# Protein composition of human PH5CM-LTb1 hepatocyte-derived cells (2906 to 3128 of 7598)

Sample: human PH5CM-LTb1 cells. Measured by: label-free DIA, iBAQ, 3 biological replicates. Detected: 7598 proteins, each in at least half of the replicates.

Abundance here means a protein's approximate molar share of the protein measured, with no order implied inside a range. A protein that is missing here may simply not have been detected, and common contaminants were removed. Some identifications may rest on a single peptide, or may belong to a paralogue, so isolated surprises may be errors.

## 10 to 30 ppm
Gene	Protein name
AATF	Protein AATF
ABCB1	ATP-dependent translocase ABCB1
ACOT8	Acyl-coenzyme A thioesterase 8
AFDN	Afadin
AFG2B	ATPase family gene 2 protein homolog B
APOBEC3B	DNA dC->dU-editing enzyme APOBEC-3B
ARHGEF2	Rho guanine nucleotide exchange factor 2
ARMC6	Armadillo repeat-containing protein 6
ATAD2	ATPase family AAA domain-containing protein 2
ATG4B	Cysteine protease ATG4B
ATL2	Atlastin-2
ATP2B1	Plasma membrane calcium-transporting ATPase 1
ATP6AP2	Renin receptor
ATP6V0A1	V-type proton ATPase 116 kDa subunit a 1
ATP6V0C	V-type proton ATPase 16 kDa proteolipid subunit c
AUP1	Lipid droplet-regulating VLDL assembly factor AUP1
B3GAT3	Galactosylgalactosylxylosylprotein 3-beta-glucuronosyltransferase 3
BICC1	Protein bicaudal C homolog 1
BORCS7	BLOC-1-related complex subunit 7
BRAT1	Integrator complex assembly factor BRAT1
C10orf67	Uncharacterized protein C10orf67, mitochondrial
C1orf52	UPF0690 protein C1orf52
C9orf78	Splicing factor C9orf78
CAT	Catalase
CDC42EP2	Cdc42 effector protein 2
CDC6	Cell division control protein 6 homolog
CDK9	Cyclin-dependent kinase 9
CDKN2AIP	CDKN2A-interacting protein
CENPB	Major centromere autoantigen B
CENPV	Centromere protein V
CEP55	Centrosomal protein of 55 kDa
CHAF1B	Chromatin assembly factor 1 subunit B
CHKA	Choline kinase alpha
CIAO1	Probable cytosolic iron-sulfur protein assembly protein CIAO1
CKAP2	Cytoskeleton-associated protein 2
CLK1	Dual specificity protein kinase CLK1
CMTR1	Cap-specific mRNA (nucleoside-2'-O-)-methyltransferase 1
COA6	Cytochrome c oxidase assembly factor 6 homolog
COMMD6	COMM domain-containing protein 6
CORO1A	Coronin-1A
CRAT	Carnitine O-acetyltransferase
CTBP1	C-terminal-binding protein 1
CTPS2	CTP synthase 2
CUSTOS	Protein CUSTOS
DAB2	Disabled homolog 2
DBT	Lipoamide acyltransferase component of branched-chain alpha-keto acid dehydrogenase complex, mitochondrial
DCTD	Deoxycytidylate deaminase
DDX28	Probable ATP-dependent RNA helicase DDX28
DDX52	Probable ATP-dependent RNA helicase DDX52
DERA	Deoxyribose-phosphate aldolase
DHX36	ATP-dependent DNA/RNA helicase DHX36
DIAPH3	Protein diaphanous homolog 3
DMAP1	DNA methyltransferase 1-associated protein 1
DNAJB4	DnaJ homolog subfamily B member 4
DPP9	Dipeptidyl peptidase 9
DUS2	tRNA-dihydrouridine(20) synthase [NAD(P)+]-like
EDC3	Enhancer of mRNA-decapping protein 3
ERC1	ELKS/Rab6-interacting/CAST family member 1
ERCC6L	DNA excision repair protein ERCC-6-like
EXOC4	Exocyst complex component 4
FAHD1	Oxaloacetate tautomerase FAHD1, mitochondrial
FAM136A	Protein FAM136A
FAM3C	Protein FAM3C
FBLN1	Fibulin-1
FIS1	Mitochondrial fission 1 protein
FSTL1	Follistatin-related protein 1
FXN	Frataxin, mitochondrial
GCA	Grancalcin
GCHFR	GTP cyclohydrolase 1 feedback regulatory protein
GGA2	ADP-ribosylation factor-binding protein GGA2
GOLM1	Golgi membrane protein 1
GOSR1	Golgi SNAP receptor complex member 1
GSTM2	Glutathione S-transferase Mu 2
GTF3C3	General transcription factor 3C polypeptide 3
GTF3C5	General transcription factor 3C polypeptide 5
HEATR1	HEAT repeat-containing protein 1
HMMR	Hyaluronan mediated motility receptor
HPF1	Histone PARylation factor 1
HSF1	Heat shock factor protein 1
IDH3G	Isocitrate dehydrogenase [NAD] subunit gamma, mitochondrial
IFT81	Intraflagellar transport protein 81 homolog
IGF2R	Cation-independent mannose-6-phosphate receptor
KBTBD12	Kelch repeat and BTB domain-containing protein 12
KDM2A	Lysine-specific demethylase 2A
KYAT3	Kynurenine--oxoglutarate transaminase 3
LCMT1	Leucine carboxyl methyltransferase 1
LMAN2L	VIP36-like protein
LRRFIP2	Leucine-rich repeat flightless-interacting protein 2
LYRM4	LYR motif-containing protein 4
LZTFL1	Leucine zipper transcription factor-like protein 1
MAP1B	Microtubule-associated protein 1B
MBOAT7	Membrane-bound acylglycerophosphatidylinositol O-acyltransferase MBOAT7
MCAM	Cell surface glycoprotein MUC18
METTL3	N(6)-adenosine-methyltransferase catalytic subunit METTL3
METTL5	rRNA N(6)-adenosine-methyltransferase METTL5
MID1	E3 ubiquitin-protein ligase Midline-1
MMAB	Corrinoid adenosyltransferase MMAB
MMS19	MMS19 nucleotide excision repair protein homolog
MMUT	Methylmalonyl-CoA mutase, mitochondrial
MOB4	MOB-like protein phocein
MRPL2	Large ribosomal subunit protein uL2m
MRPL28	Large ribosomal subunit protein bL28m
MRPS35	Small ribosomal subunit protein mS35
MSI2	RNA-binding protein Musashi homolog 2
MTCH1	Mitochondrial carrier homolog 1
MTPAP	Poly(A) RNA polymerase, mitochondrial
MTX1	Metaxin-1
MTX2	Metaxin-2
MZT2B	Mitotic-spindle organizing protein 2B
NAA40	N-alpha-acetyltransferase 40
NDUFA11	NADH dehydrogenase [ubiquinone] 1 alpha subcomplex subunit 11
NEK9	Serine/threonine-protein kinase Nek9
NME7	Nucleoside diphosphate kinase homolog 7
NMI	N-myc-interactor
NSL1	Kinetochore-associated protein NSL1 homolog
NSUN5	28S rRNA (cytosine-C(5))-methyltransferase
NUDT2	Bis(5'-nucleosyl)-tetraphosphatase [asymmetrical]
NUDT3	Diphosphoinositol polyphosphate phosphohydrolase 1
NUDT4	Diphosphoinositol polyphosphate phosphohydrolase 2
NUP205	Nuclear pore complex protein Nup205
NUP62	Nuclear pore glycoprotein p62
NVL	Nuclear valosin-containing protein-like
OGFOD1	Prolyl 3-hydroxylase OGFOD1
ORC6	Origin recognition complex subunit 6
PAK1IP1	p21-activated protein kinase-interacting protein 1
PBXIP1	Pre-B-cell leukemia transcription factor-interacting protein 1
PCYOX1	Prenylcysteine oxidase 1
PDP1	[Pyruvate dehydrogenase [acetyl-transferring]]-phosphatase 1, mitochondrial
PDS5B	Sister chromatid cohesion protein PDS5 homolog B
PDXP	Chronophin
PIH1D1	PIH1 domain-containing protein 1
PITHD1	PITH domain-containing protein 1
PML	Protein PML
PMM1	Phosphomannomutase 1
PNMA2	Paraneoplastic antigen Ma2
POLD3	DNA polymerase delta subunit 3
POLR3F	DNA-directed RNA polymerase III subunit RPC6
POSTN	Periostin
PPIL4	Peptidyl-prolyl cis-trans isomerase-like 4
PPM1F	Protein phosphatase 1F
PPP2R5C	Serine/threonine-protein phosphatase 2A 56 kDa regulatory subunit gamma isoform
PPP2R5E	Serine/threonine-protein phosphatase 2A 56 kDa regulatory subunit epsilon isoform
PPP3R1	Calcineurin subunit B type 1
PPWD1	Peptidylprolyl isomerase domain and WD repeat-containing protein 1
PRKAG1	5'-AMP-activated protein kinase subunit gamma-1
PRKAR1B	cAMP-dependent protein kinase type I-beta regulatory subunit
PTBP3	Polypyrimidine tract-binding protein 3
PTGFRN	Prostaglandin F2 receptor negative regulator
RABAC1	Prenylated Rab acceptor protein 1
RABL6	Rab-like protein 6
RBPJ	Recombining binding protein suppressor of hairless
RCC1L	RCC1-like G exchanging factor-like protein
RHOB	Rho-related GTP-binding protein RhoB
RIMOC1	RAB7A-interacting MON1-CCZ1 complex subunit 1
RIN1	Ras and Rab interactor 1
RNF2	E3 ubiquitin-protein ligase RING2
RPP25L	Ribonuclease P protein subunit p25-like protein
RPRD1A	Regulation of nuclear pre-mRNA domain-containing protein 1A
RPS6KA4	Ribosomal protein S6 kinase alpha-4
RRP36	Ribosomal RNA processing protein 36 homolog
RSRC2	Arginine/serine-rich coiled-coil protein 2
RTN3	Reticulon-3
SCAMP1	Secretory carrier-associated membrane protein 1
SETD7	Histone-lysine N-methyltransferase SETD7
SHOC2	Leucine-rich repeat protein SHOC-2
SHPK	Sedoheptulokinase
SKA3	Spindle and kinetochore-associated protein 3
SLC38A2	Sodium-coupled neutral amino acid symporter 2
SMARCA4	SWI/SNF-related matrix-associated actin-dependent regulator of chromatin subfamily A member 4
SMARCC2	SWI/SNF complex subunit SMARCC2
SMIM20	Small integral membrane protein 20
SP100	Nuclear autoantigen Sp-100
SPICE1	Spindle and centriole-associated protein 1
SPOUT1	28S rRNA (uridine-N(3))-methyltransferase
SPRYD7	SPRY domain-containing protein 7
STAM2	Signal transducing adapter molecule 2
STK38	Serine/threonine-protein kinase 38
STRN3	Striatin-3
STX10	Syntaxin-10
STX3	Syntaxin-3
SUGP1	SURP and G-patch domain-containing protein 1
SUN1	SUN domain-containing protein 1
SURF1	Surfeit locus protein 1
SURF2	Surfeit locus protein 2
SURF6	Surfeit locus protein 6
SYNPO	Synaptopodin
TACC1	Transforming acidic coiled-coil-containing protein 1
TAF4B	Transcription initiation factor TFIID subunit 4B
TBL1XR1	F-box-like/WD repeat-containing protein TBL1XR1
TELO2	Telomere length regulation protein TEL2 homolog
TERF2IP	Telomeric repeat-binding factor 2-interacting protein 1
TEX264	Testis-expressed protein 264
TFB1M	Dimethyladenosine transferase 1, mitochondrial
THOC6	THO complex subunit 6
TIMM10	Mitochondrial import inner membrane translocase subunit Tim10
TIMM29	Mitochondrial import inner membrane translocase subunit Tim29
TM9SF2	Transmembrane 9 superfamily member 2
TMEM106B	Transmembrane protein 106B
TMEM115	Transmembrane protein 115
TMEM160	Transmembrane protein 160
TMEM223	Transmembrane protein 223
TMEM263	Transmembrane protein 263
TMEM30A	Cell cycle control protein 50A
TOR1B	Torsin-1B
TPMT	Thiopurine S-methyltransferase
TSC22D1	TSC22 domain family protein 1
TSEN15	tRNA-splicing endonuclease subunit Sen15
TUBA1C	Tubulin alpha-1C chain
UBAC2	Ubiquitin-associated domain-containing protein 2
UBE3A	Ubiquitin-protein ligase E3A
UBR7	Putative E3 ubiquitin-protein ligase UBR7
USP15	Ubiquitin carboxyl-terminal hydrolase 15
USP8	Ubiquitin carboxyl-terminal hydrolase 8
UTP15	U3 small nucleolar RNA-associated protein 15 homolog
VAV2	Guanine nucleotide exchange factor VAV2
VPS18	Vacuolar protein sorting-associated protein 18 homolog
WASL	Actin nucleation-promoting factor WASL
WDR44	WD repeat-containing protein 44
XPO7	Exportin-7
XRCC4	DNA repair protein XRCC4
YIPF5	Protein YIPF5
ZC3H18	Zinc finger CCCH domain-containing protein 18
ZW10	Centromere/kinetochore protein zw10 homolog